Title: Saccharomyces cerevisiae FIG4 (Polyphosphoinositide phosphatase)

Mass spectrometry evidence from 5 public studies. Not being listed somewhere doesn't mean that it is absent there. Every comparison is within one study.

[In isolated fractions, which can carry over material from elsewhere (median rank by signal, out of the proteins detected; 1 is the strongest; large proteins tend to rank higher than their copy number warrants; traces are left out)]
cultured cells, vacuolar membrane [no. 420 of 2600 (1 study)]

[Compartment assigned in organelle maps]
vacuole [yeast cells]

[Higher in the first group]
Saccharomyces cerevisiae anchor-away strain cells | Hsf1 depletion with Msn2/Msn4 deletion vs control strain, at 37 °C for 30 min | quantified only in Mutant 37C (n=3)

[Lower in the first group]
clarified lysate of Saccharomyces cerevisiae BY4742 cells from log-phase culture | desiccated and rehydrated soluble fraction vs total lysate | 1.6× (n=3)

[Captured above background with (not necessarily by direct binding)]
anti-GFP pull-downs from Saccharomyces cerevisiae cells grown in galactose medium | Hsp78-GFP pull-down vs control pull-down | quantified only in WT Hsp78-GFP (n=4)